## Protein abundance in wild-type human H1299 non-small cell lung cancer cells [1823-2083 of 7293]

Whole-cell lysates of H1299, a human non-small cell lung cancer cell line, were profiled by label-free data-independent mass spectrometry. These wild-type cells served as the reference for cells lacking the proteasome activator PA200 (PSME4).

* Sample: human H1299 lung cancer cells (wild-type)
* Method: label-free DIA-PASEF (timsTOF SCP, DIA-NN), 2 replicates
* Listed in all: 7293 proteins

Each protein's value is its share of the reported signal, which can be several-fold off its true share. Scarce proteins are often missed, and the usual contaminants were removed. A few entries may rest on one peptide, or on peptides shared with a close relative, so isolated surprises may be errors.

1823. COA3 — 0.012%
1824. NDUFB8 — 0.012%
1825. DNAJC7 — 0.012%
1826. TCERG1 — 0.012%
1827. HPF1 — 0.012%
1828. CHP1 — 0.012%
1829. DCTN3 — 0.012%
1830. PACSIN2 — 0.012%
1831. COL9A3 — 0.012%
1832. UFL1 — 0.012%
1833. NTPCR — 0.012%
1834. AAMDC — 0.012%
1835. FAM114A1 — 0.012%
1836. FAH — 0.012%
1837. RBMX — 0.012%
1838. UBE4B — 0.012%
1839. NDUFC2 — 0.012%
1840. SKIL — 0.012%
1841. NOMO1 — 0.012%
1842. SNU13 — 0.012%
1843. GUK1 — 0.012%
1844. BROX — 0.012%
1845. RALY — 0.012%
1846. SPNS1 — 0.012%
1847. ZC3HAV1 — 0.012%
1848. MYDGF — 0.012%
1849. LARS2 — 0.012%
1850. PSMG2 — 0.012%
1851. MRPL54 — 0.012%
1852. SLC38A1 — 0.012%
1853. MSH3 — 0.012%
1854. SHPK — 0.012%
1855. RDH11 — 0.012%
1856. CIRBP — 0.012%
1857. SUPT5H — 0.012%
1858. SLC25A10 — 0.012%
1859. STXBP2 — 0.012%
1860. IL1RL1 — 0.012%
1861. PDCD6 — 0.012%
1862. MPRIP — 0.012%
1863. CTNNA1 — 0.012%
1864. BCAP29 — 0.012%
1865. PTRH1 — 0.012%
1866. NIPSNAP2 — 0.012%
1867. HMGCL — 0.012%
1868. DNAJC9 — 0.012%
1869. CFAP20 — 0.012%
1870. YRDC — 0.012%
1871. VTI1A — 0.012%
1872. DAP3 — 0.012%
1873. LYPLA2 — 0.012%
1874. PEX19 — 0.012%
1875. NOB1 — 0.012%
1876. WASF1 — 0.012%
1877. AP2A2 — 0.012%
1878. ARPC5 — 0.012%
1879. LRPAP1 — 0.012%
1880. PTER — 0.012%
1881. POLDIP2 — 0.012%
1882. MRPL30 — 0.012%
1883. PPIH — 0.012%
1884. MRPL3 — 0.012%
1885. EHD4 — 0.012%
1886. CREB5 — 0.012%
1887. MAPK1 — 0.012%
1888. CSNK2A2 — 0.012%
1889. PEF1 — 0.012%
1890. HPCA — 0.012%
1891. SNX27 — 0.012%
1892. MRPL28 — 0.012%
1893. DHFR — 0.012%
1894. ATP5F1E — 0.012%
1895. BPNT1 — 0.012%
1896. SRP54 — 0.012%
1897. BUD23 — 0.012%
1898. PKP2 — 0.012%
1899. TIGAR — 0.012%
1900. ASAP2 — 0.012%
1901. PPP1R12A — 0.012%
1902. TRIM47 — 0.012%
1903. THAP12 — 0.011%
1904. SPAG7 — 0.011%
1905. MYO18A — 0.011%
1906. ERLIN2 — 0.011%
1907. YIPF5 — 0.011%
1908. SNRPB2 — 0.011%
1909. RNASE10 — 0.011%
1910. MRPS7 — 0.011%
1911. CHORDC1 — 0.011%
1912. SCO1 — 0.011%
1913. CBR1 — 0.011%
1914. MSRA — 0.011%
1915. HNRNPUL1 — 0.011%
1916. TSR1 — 0.011%
1917. PFDN6 — 0.011%
1918. LCMT1 — 0.011%
1919. TOM1 — 0.011%
1920. LARP4B — 0.011%
1921. MSH6 — 0.011%
1922. DLG1 — 0.011%
1923. TRIO — 0.011%
1924. PACSIN3 — 0.011%
1925. MT-CO2 — 0.011%
1926. UTRN — 0.011%
1927. HELZ2 — 0.011%
1928. SF3A2 — 0.011%
1929. GNE — 0.011%
1930. ATP1A2 — 0.011%
1931. IPO9 — 0.011%
1932. HAX1 — 0.011%
1933. NDUFB6 — 0.011%
1934. AKAP6 — 0.011%
1935. PARP4 — 0.011%
1936. SIRT5 — 0.011%
1937. TIMM17B — 0.011%
1938. LARP1B — 0.011%
1939. TP53RK — 0.011%
1940. TCHH — 0.011%
1941. ARGLU1 — 0.011%
1942. SLC20A1 — 0.011%
1943. OFD1 — 0.011%
1944. NDUFA6 — 0.011%
1945. SDCBP — 0.011%
1946. HIKESHI — 0.011%
1947. KIF2A — 0.011%
1948. SEC24B — 0.011%
1949. MRPL45 — 0.011%
1950. SGPL1 — 0.011%
1951. RELA — 0.011%
1952. BICRAL — 0.011%
1953. COPG2 — 0.011%
1954. NT5C — 0.011%
1955. ARSK — 0.011%
1956. NDUFB5 — 0.011%
1957. DBNL — 0.011%
1958. TAPBP — 0.011%
1959. DPM3 — 0.011%
1960. KIF11 — 0.011%
1961. KYAT3 — 0.011%
1962. SNAP29 — 0.011%
1963. MEMO1 — 0.011%
1964. PDHX — 0.011%
1965. PRCP — 0.011%
1966. TXNDC9 — 0.011%
1967. MRPL9 — 0.011%
1968. DNAJB3 — 0.011%
1969. PDIA5 — 0.011%
1970. RAP1GDS1 — 0.011%
1971. ACBD3 — 0.011%
1972. NRBP1 — 0.011%
1973. PPP6C — 0.011%
1974. UBE2T — 0.011%
1975. UBE2H — 0.011%
1976. NCK1 — 0.011%
1977. ABCF3 — 0.011%
1978. GNG12 — 0.011%
1979. ILVBL — 0.011%
1980. SUB1 — 0.011%
1981. TBC1D31 — 0.011%
1982. OSGEP — 0.011%
1983. PLPP2 — 0.011%
1984. NMD3 — 0.011%
1985. POLR1B — 0.011%
1986. SYAP1 — 0.011%
1987. LSM6 — 0.011%
1988. PLOD2 — 0.011%
1989. SRCIN1 — 0.011%
1990. ATP2A1 — 0.011%
1991. ACACA — 0.011%
1992. CLASP2 — 0.011%
1993. ERI3 — 0.011%
1994. SNF8 — 0.011%
1995. CRIP2 — 0.011%
1996. MRPL21 — 0.011%
1997. PPP3CB — 0.011%
1998. SEC13 — 0.011%
1999. TMED1 — 0.011%
2000. DNAJC2 — 0.011%
2001. STMN1 — 0.011%
2002. HNRNPAB — 0.011%
2003. CYSTM1 — 0.011%
2004. AP3S1 — 0.011%
2005. LYSMD2 — 0.011%
2006. PCBP3 — 0.011%
2007. CUL1 — 0.011%
2008. PCBD1 — 0.011%
2009. PPP5C — 0.011%
2010. PTRHD1 — 0.011%
2011. DNAJC17 — 0.011%
2012. NCSTN — 0.011%
2013. CERT1 — 0.011%
2014. PFDN5 — 0.011%
2015. HAGH — 0.011%
2016. TMEM14C — 0.011%
2017. EXOSC4 — 0.011%
2018. DDRGK1 — 0.011%
2019. SEC23IP — 0.011%
2020. COL16A1 — 0.011%
2021. GOLIM4 — 0.011%
2022. PEX3 — 0.011%
2023. GALC — 0.011%
2024. HOOK1 — 0.011%
2025. COMT — 0.011%
2026. PGRMC2 — 0.011%
2027. SART3 — 0.011%
2028. PRPS1L1 — 0.011%
2029. PRDM6 — 0.011%
2030. TMEM205 — 0.011%
2031. GBF1 — 0.011%
2032. ITGAV — 0.011%
2033. CUL3 — 0.011%
2034. PLCG1 — 0.011%
2035. PRRC1 — 0.011%
2036. KIF20B — 0.011%
2037. MUC16 — 0.011%
2038. PDLIM5 — 0.011%
2039. UFD1 — 0.011%
2040. PXDN — 0.011%
2041. ANKRD16 — 0.011%
2042. STK26 — 0.011%
2043. TMBIM1 — 0.011%
2044. ITGAM — 0.011%
2045. ACYP2 — 0.011%
2046. LZIC — 0.011%
2047. TYMS — 0.011%
2048. ABI1 — 0.011%
2049. MRPS31 — 0.011%
2050. OGA — 0.011%
2051. DNAJC11 — 0.011%
2052. GLDC — 0.011%
2053. PHAX — 0.01%
2054. CAPZA2 — 0.01%
2055. MAPRE3 — 0.01%
2056. CENPE — 0.01%
2057. HARS2 — 0.01%
2058. CKMT1A — 0.01%
2059. SLK — 0.01%
2060. ACADS — 0.01%
2061. UCHL5 — 0.01%
2062. ASAH1 — 0.01%
2063. USP9X — 0.01%
2064. VPS25 — 0.01%
2065. IRGQ — 0.01%
2066. RABGGTB — 0.01%
2067. SP100 — 0.01%
2068. SNX4 — 0.01%
2069. GABARAPL1 — 0.01%
2070. COX19 — 0.01%
2071. DLGAP4 — 0.01%
2072. UNC45A — 0.01%
2073. NAPRT — 0.01%
2074. PACS1 — 0.01%
2075. EIF2B5 — 0.01%
2076. RABL3 — 0.01%
2077. NT5DC1 — 0.01%
2078. MYL9 — 0.01%
2079. GMPR2 — 0.01%
2080. POGLUT3 — 0.01%
2081. BCL2L13 — 0.01%
2082. ASCC3 — 0.01%
2083. NFU1 — 0.01%